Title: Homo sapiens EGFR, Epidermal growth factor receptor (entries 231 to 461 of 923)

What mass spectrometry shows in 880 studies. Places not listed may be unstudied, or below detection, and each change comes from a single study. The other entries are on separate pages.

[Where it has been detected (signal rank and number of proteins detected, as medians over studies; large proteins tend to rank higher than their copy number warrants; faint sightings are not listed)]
teratoma	#1200 of 3400 (1 study)
lung	#1400 of 4700 (7 studies, 1300 to 3100)
white matter	#1700 of 6900 (1 study)
Huh7 cells (Homo sapiens with Poliovirus)	#880 of 1800 (1 study)
cancer-associated fibroblasts	#1700 of 6700 (2 studies, 840 to 2600)
HLE-B3 cells	#1400 of 4600 (1 study)
H1975 cells	#1200 of 3000 (1 study)
LS1034 cells	#1900 of 7900 (1 study)
iPSC-derived astrocytes (Homo sapiens with JC polyomavirus)	#1900 of 7600 (1 study)
3D bone model	#1200 of 3300 (1 study)
RPE1 cells	#1200 of 3000 (5 studies, 720 to 1600)
SK-OV-3 cells	#1400 of 4400 (4 studies, 760 to 2000)
patient-derived tumoroids	#1800 of 6600 (1 study)
Calu-3 cells	#1900 of 7400 (2 studies, 910 to 2900)
BEAS-2B cells	#1600 of 5100 (2 studies, 1500 to 1600)
PC-3 cells	#1700 of 5800 (10 studies, middle half 1300 to 2300)
KGN cells	#1400 of 4100 (3 studies, 1300 to 2600)
RT-112 cells	#1100 of 2600 (2 studies, 640 to 1600)
HMC3 cells	#2000 of 8100 (2 studies, 1600 to 2400)
synovial fibroblasts	#1400 of 4100 (2 studies)
dermis	#1100 of 2500 (2 studies, 510 to 1700)
cerebrospinal fluid	#820 of 1300 (5 studies, 280 to 1100)
Huh7 cells (Homo sapiens with Zika virus)	#950 of 1800 (1 study)
limbal epithelial stem cells	#1400 of 4100 (1 study)
Caco-2 cells (Homo sapiens with Severe acute respiratory syndrome coronavirus 2)	#1600 of 5100 (4 studies, 720 to 3000)
induced hepatocytes	#1700 of 5900 (1 study)
SW480 cells	#1900 of 6900 (7 studies, 760 to 5100)
CaOV3 cells	#1600 of 5000 (1 study)
bronchoalveolar lavage fluid	#1000 of 2000 (1 study)
cholangiocytes	#2000 of 7500 (1 study)
urothelial tumor cells	#1400 of 3700 (1 study)
RD cells (Homo sapiens with Enterovirus A71)	#1200 of 2600 (1 study)
esophagus	#1300 of 3400 (5 studies, 650 to 2300)
retinal pigment epithelium	#2000 of 7100 (1 study)
AC16 cells	#1900 of 6500 (2 studies, 1600 to 2200)
UM-UC-3 cells	#1500 of 4100 (2 studies, 1200 to 1800)
LN-18 cells	#1100 of 2300 (1 study)
amnion	#1100 of 2100 (1 study)
LNCaP cells	#1900 of 6300 (5 studies, 1300 to 3400)
right atrial appendage	#1500 of 3900 (1 study)
temporal artery	#1500 of 4200 (1 study)
hepatic progenitor cells	#1400 of 3400 (1 study)
aortic smooth muscle cells	#1700 of 5300 (1 study)
T24 cells	#1900 of 6400 (2 studies)
iPSC-derived astrocytes	#2000 of 6800 (3 studies, 1700 to 2100)
placenta	#970 of 1600 (3 studies, 630 to 1000)
iPSC-derived retinal pigment epithelium	#2100 of 7600 (1 study)
osteosarcoma cells	#2100 of 7100 (1 study)
H4 neuroglioma cells	#1400 of 3500 (1 study)
oral squamous cell carcinoma	#1700 of 4600 (1 study)
CFPAC-1 cells	#1200 of 2300 (1 study)
glioblastoma stem cells	#1300 of 2900 (2 studies, 580 to 2100)
Caco-2 cells	#2000 of 6300 (2 studies, 610 to 3300)
Huh1 cells	#1900 of 5900 (2 studies, 1100 to 2700)
HCT-15 cells	#1900 of 5900 (2 studies, 1000 to 2800)
head and neck squamous cell carcinoma tumor	#2400 of 9200 (1 study)
A2780 cells	#2000 of 6300 (2 studies, 1100 to 2800)
skin organoid epidermis	#2100 of 7100 (1 study)
HSMM-C3 cells	#1600 of 4100 (1 study)
hepatocytes	#1500 of 3500 (7 studies, 1300 to 2500)
RD cells	#2200 of 7700 (2 studies, 1500 to 2900)
HCT116 cells	#1900 of 5800 (27 studies, middle half 1400 to 2300)
ES-2 cells	#1800 of 4800 (1 study)
293T cells	#2200 of 7600 (1 study)
SUM159PT cells	#2000 of 6000 (4 studies, 1400 to 2700)
amniotic fluid cells	#1100 of 1800 (3 studies, 960 to 1300)
brown adipocytes	#1400 of 3100 (1 study)
luminal progenitor cells	#2000 of 5800 (1 study)
primary hepatocytes	#1900 of 5400 (2 studies, 1700 to 2100)
adrenal gland	#2200 of 6900 (2 studies, 2100 to 2200)
CHME3 cells	#1600 of 3800 (1 study)
lung adenocarcinoma cells	#2200 of 7100 (2 studies, 1400 to 3000)
pancreatic ductal adenocarcinoma xenograft (Homo sapiens with Mus musculus)	#1400 of 2800 (1 study)
293T cells (Homo sapiens with Severe acute respiratory syndrome coronavirus 2)	#2300 of 7600 (1 study)
cultured adipocytes	#2100 of 6000 (1 study)
fibroblasts (Homo sapiens with human cytomegalovirus)	#2200 of 6600 (1 study)
C-28/I2 cells	#1700 of 3800 (1 study)
Huh-7 Lunet cells	#1400 of 2700 (1 study)
BeWo b30 cells	#1700 of 4000 (1 study)
NCI-H660 cells	#2600 of 9500 (1 study)
Hs 766T cells	#1400 of 2700 (1 study)
DLD-1 cells	#1800 of 4600 (7 studies, 1000 to 3300)
KM12SM cells	#2200 of 6700 (1 study)
skin	#1700 of 3700 (7 studies, 960 to 2200)
cultured cancer cells	#2500 of 8300 (1 study)
NUGC-4 cells	#1300 of 2300 (1 study)
liver	#1900 of 4800 (17 studies, middle half 1700 to 2200)
SK-MEL-147 cells	#2500 of 8000 (1 study)
breast	#2300 of 6600 (2 studies, 2200 to 2400)
adipose-derived stem cells	#1600 of 3100 (1 study)
kidney organoids	#1800 of 4200 (1 study)
kidney cortex	#2200 of 6200 (1 study)
nasal epithelium ALI culture	#1900 of 4300 (1 study)
pleura	#2100 of 5500 (1 study)
CA1 region of hippocampus	#2100 of 5300 (1 study)
nasal epithelium ALI culture (Homo sapiens with Severe acute respiratory syndrome coronavirus 2)	#1900 of 4300 (1 study)
BT40 cells	#2000 of 4600 (1 study)
HT-29 cells	#2500 of 7100 (6 studies, 650 to 3700)
prefrontal cortex	#2700 of 8500 (1 study)
lentoid bodies	#2700 of 8700 (1 study)
hCMEC/D3 cells	#2200 of 5500 (2 studies, 2100 to 2200)
A375R cells	#2200 of 5600 (1 study)
diffuse intrinsic pontine glioma cells	#1700 of 3300 (1 study)
NCI-H1975 cells	#2200 of 5500 (2 studies, 1300 to 3100)
epithelial cells	#1600 of 2900 (1 study)
KM12 cells	#2200 of 5500 (2 studies, 2100 to 2300)
meninges	#1700 of 3100 (1 study)
renal proximal tubular epithelial cells	#2600 of 7500 (1 study)
dentate gyrus	#2100 of 4900 (1 study)
bile duct	#2000 of 4600 (1 study)
HepaRG cells	#1400 of 2000 (1 study)
H460 cells	#1600 of 3000 (1 study)
DKFZ-BT40 cells	#2300 of 5600 (1 study)
alveolar type 2 epithelial cells	#1500 of 2600 (1 study)
muscle-tendon tissue	#1700 of 3000 (1 study)
melanoma	#2400 of 6100 (2 studies, 2300 to 2400)
tumor	#2400 of 6200 (1 study)
hepatocyte spheroids	#1800 of 3400 (2 studies)
ovarian carcinoma	#2000 of 4400 (1 study)
pancreatic islets	#2100 of 4700 (1 study)
skeletal muscle myotubes	#1800 of 3400 (2 studies, 1600 to 2000)
HFFF-TERT fibroblasts (Homo sapiens with Human betaherpesvirus 5)	#2600 of 7000 (2 studies, 1200 to 4000)
myospheres	#1500 of 2500 (1 study)
umbilical vein endothelial cells	#1700 of 2900 (1 study)
soleus muscle	#2400 of 5800 (1 study)
patient-derived glioblastoma cells	#2000 of 4100 (1 study)
astrocytes (Homo sapiens with Human immunodeficiency virus 1 with Severe acute respiratory syndrome coronavirus 2)	#2300 of 5600 (1 study)
monocyte-derived macrophages	#2000 of 4100 (2 studies, 1200 to 2800)
skull	#1800 of 3300 (1 study)
occipital artery	#2100 of 4200 (1 study)
urine	#1500 of 2200 (3 studies, 980 to 1700)
T47D cells	#2200 of 4700 (2 studies, 980 to 3400)
testis	#2400 of 5700 (1 study)
anterior lens capsule	#2400 of 5500 (1 study)
lung tumor	#2400 of 5700 (4 studies, 1200 to 4900)
colon mucosa	#2200 of 4600 (2 studies, 2100 to 2200)
cerebellum	#2000 of 3700 (3 studies, 1500 to 2200)
hippocampus	#2200 of 4800 (3 studies, 2100 to 2400)
TT cells	#2900 of 8100 (1 study)
parietal cortex	#1900 of 3700 (1 study)
entorhinal cortex	#2200 of 4800 (1 study)
trophoblast stem cells	#2300 of 5200 (2 studies, 1400 to 3300)
H1299 cells	#2800 of 7300 (3 studies, 2100 to 3900)
SK-N-SH cells	#1900 of 3300 (1 study)
astrocytes (Homo sapiens with Severe acute respiratory syndrome coronavirus 2)	#2400 of 5600 (1 study)
bone marrow mesenchymal progenitor cells	#1900 of 3500 (1 study)
occipital cortex	#2000 of 3800 (1 study)
bone marrow mesenchymal stromal cells	#2300 of 4800 (2 studies, 2000 to 2600)
kidney	#2400 of 5400 (2 studies, 2100 to 2800)
SK-N-SH cells (Homo sapiens with West Nile virus)	#1900 of 3200 (1 study)
KM12L4a cells	#2500 of 5600 (1 study)
LS174T cells	#2300 of 4700 (2 studies, 2100 to 2500)
renal proximal tubular epithelial cells (Homo sapiens with BK polyomavirus)	#2900 of 7500 (1 study)
thoracic aorta	#2800 of 6800 (1 study)
SK-N-SH cells (Homo sapiens with Japanese encephalitis virus)	#1900 of 3200 (1 study)
SH-SY5Y cells	#3000 of 8000 (10 studies, middle half 2100 to 3600)
epidermis of skin equivalent	#2000 of 3700 (1 study)
HFFF2 cells (Homo sapiens with Human betaherpesvirus 5)	#2800 of 6800 (1 study)
intrahepatic cholangiocarcinoma cell lines	#1700 of 2700 (1 study)
colon goblet cells	#2800 of 6800 (1 study)
DKFZ-BT66 cells	#2600 of 5700 (1 study)
NIH:OVCAR-3 cells	#2400 of 4900 (1 study)
Purkinje cells	#2000 of 3400 (1 study)
olfactory bulb	#2000 of 3300 (1 study)
colon organoids	#3000 of 7500 (1 study)
astrocytes	#2400 of 4800 (2 studies, 2400 to 2500)
cerebral cortex	#2600 of 5500 (4 studies, 1800 to 3400)
cardiac fibroblasts	#2200 of 3900 (1 study)
heart left ventricle	#2600 of 5300 (2 studies, 760 to 4500)
kidney tubulointerstitium	#3000 of 6800 (1 study)
subcutaneous adipose tissue	#2500 of 4800 (2 studies, 2300 to 2700)
hippocampal graft (Homo sapiens with Mus musculus)	#3200 of 7600 (1 study)
HCC1937 cells	#2300 of 4100 (1 study)
medulla oblongata	#2000 of 2900 (1 study)
perirhinal cortex	#2600 of 4900 (1 study)
brainstem	#2300 of 4000 (1 study)
MCF-7 cells	#3100 of 6900 (9 studies, middle half 1600 to 3600)
kidney tubules	#2600 of 5000 (1 study)
embryonic stem cells	#3600 of 9300 (2 studies, 1800 to 5400)
olfactory mucosa	#2200 of 3300 (1 study)
NCI-H2030 cells	#2800 of 5600 (2 studies, 2100 to 3500)
pancreatic duct-like organoids	#2700 of 5200 (2 studies, 1500 to 3900)
colon cancer cells	#3000 of 6100 (1 study)
substantia nigra	#2700 of 5000 (2 studies, 2600 to 2800)
stratum corneum	#2300 of 3500 (1 study)
prostate cancer cells	#3500 of 8400 (2 studies, 400 to 6600)
granulosa cells	#2800 of 5200 (2 studies, 2400 to 3100)
colon	#2600 of 4600 (4 studies, 2500 to 3100)
exocrine pancreas	#3200 of 6700 (1 study)
MO3.13 cells	#2200 of 3200 (1 study)
honeycomb cyst airway	#2300 of 3500 (1 study)
nasal mucosa	#2500 of 4000 (1 study)
breast tumor	#3200 of 6700 (1 study)
A375 cells	#3000 of 5900 (8 studies, middle half 2300 to 3200)
Huh7 xenograft tumor (Homo sapiens with Mus musculus)	#2600 of 4400 (1 study)
HepG2 cells	#3300 of 7200 (13 studies, middle half 2000 to 3900)
temporal cortex	#2700 of 4800 (2 studies, 2400 to 3100)
KM12C cells	#3300 of 6800 (1 study)
BT-474 cells	#3400 of 7300 (2 studies, 3300 to 3500)
colorectal tumor	#3600 of 8000 (2 studies, 2700 to 4500)
induced neurons	#3500 of 7600 (3 studies, 3400 to 4900)
SK-N-BE(2)-C cells	#2800 of 4700 (1 study)
skull bone marrow	#2700 of 4300 (1 study)
left ventricle	#3200 of 6200 (3 studies, 2500 to 4700)
Merkel cell carcinoma xenograft tumor (Homo sapiens with Mus musculus)	#4300 of 11000 (1 study)
Ishikawa cells	#3000 of 5400 (2 studies, 2200 to 3800)
SaOS-2 cells	#3500 of 7000 (1 study)
OV81.2 cells	#3500 of 7200 (1 study)
articular chondrocytes	#3600 of 7200 (1 study)
pancreas	#3400 of 6200 (1 study)
NT2-D1 cells	#3000 of 4800 (1 study)
cortical organoids	#3000 of 4900 (3 studies, 1800 to 3300)
U2OS cells	#4000 of 8300 (4 studies, 3500 to 5300)
HEK293A cells	#2900 of 4400 (1 study)
urinary bladder	#3000 of 4600 (1 study)
RKO cells	#3800 of 7300 (3 studies, 2400 to 4400)
pancreatic tumor	#4000 of 8200 (2 studies, 3700 to 4300)
myotubes	#3100 of 4800 (1 study)
OV231 cells	#3800 of 7200 (1 study)
SK-N-BE(2) cells	#4000 of 7600 (1 study)
ovarian tumor	#4100 of 8100 (2 studies, 3400 to 4900)
IGROV1 cells	#3300 of 5200 (1 study)
iPSC-derived endothelial cells	#3800 of 6700 (1 study)
HEK293T cells	#3900 of 7100 (10 studies, middle half 3900 to 4800)
transplanted colon organoids	#3200 of 4700 (1 study)
colorectal cancer organoids	#3800 of 6300 (2 studies, 3300 to 4200)
iPSC-derived myoblasts	#3600 of 5700 (1 study)
frontal cortex	#3500 of 5500 (2 studies, 2900 to 4200)
HEK293 cells	#4100 of 7400 (18 studies, middle half 3500 to 5000)
tonsil	#3400 of 5000 (1 study)
cerebral organoids	#4300 of 7800 (1 study)